**LOC100282651 – Wound/stress protein, Zea mays**

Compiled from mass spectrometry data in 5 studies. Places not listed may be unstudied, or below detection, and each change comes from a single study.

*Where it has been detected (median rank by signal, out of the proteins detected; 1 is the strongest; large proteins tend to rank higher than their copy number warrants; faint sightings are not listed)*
- root: no. 310 of 1000 (4 studies, 270 to 1100)
- leaf: no. 440 of 1500 (1 study)

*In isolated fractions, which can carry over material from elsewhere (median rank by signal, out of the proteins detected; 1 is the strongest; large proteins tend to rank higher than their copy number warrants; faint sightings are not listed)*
- leaf, depleted of abundant proteins: no. 490 of 2100 (1 study)

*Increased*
- PEG osmotic stress vs control in sensitive line, in leaves of popcorn maize seedlings of the osmotic-sensitive inbred line 1877-3: 2.2-fold (n=3)

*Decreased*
- low nitrogen (10% N) vs high nitrogen (100% N), in roots of popcorn inbred line P2 (high nitrogen use efficiency) at V6 stage: 2.4-fold (n=3)